**RPB7 – DNA-directed RNA polymerase II subunit RPB7 in Saccharomyces cerevisiae**

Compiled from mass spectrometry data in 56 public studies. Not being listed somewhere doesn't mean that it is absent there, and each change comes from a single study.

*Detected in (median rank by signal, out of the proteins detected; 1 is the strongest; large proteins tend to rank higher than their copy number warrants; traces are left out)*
cultured cells — no. 1300 of 3500 (50 studies, middle half 940 to 1600)
colonies — no. 1700 of 2500 (1 study)

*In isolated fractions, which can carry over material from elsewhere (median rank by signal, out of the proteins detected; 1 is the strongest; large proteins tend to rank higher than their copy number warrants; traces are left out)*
cultured cells, nucleus — no. 880 of 3300 (1 study)

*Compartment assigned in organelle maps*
nucleus — yeast cells

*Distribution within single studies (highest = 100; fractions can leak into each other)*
fractions of cultured cells: cytosol 100, 1,000 g pellet 91, 3,000 g pellet 63, 78,000 g pellet 51, down to 12,000 g pellet 38

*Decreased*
Zeocin vs untreated, in wild-type cells — chromatin fraction of alpha-factor G1-arrested Saccharomyces cerevisiae cells — 1.7× (n=3)

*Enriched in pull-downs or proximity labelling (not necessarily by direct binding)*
UV-crosslinked photoreactive cholesterol pull-down vs non-crosslinked control — cytosol fraction of Saccharomyces cerevisiae enriched for sterol-binding proteins, captured with photoreactive clickable cholesterol — 2.3× (n=4)
GFP-Psf2 pull-down vs untagged control, hydroxyurea-arrested S phase — anti-GFP pull-downs from Saccharomyces cerevisiae cells — 4.5× (n=3)
EWS::FLI1-expressing cells vs empty plasmid cells, anti-EWSR1 pull-down — anti-EWSR1 immunoprecipitates from Saccharomyces cerevisiae cells — 3.7× (n=3)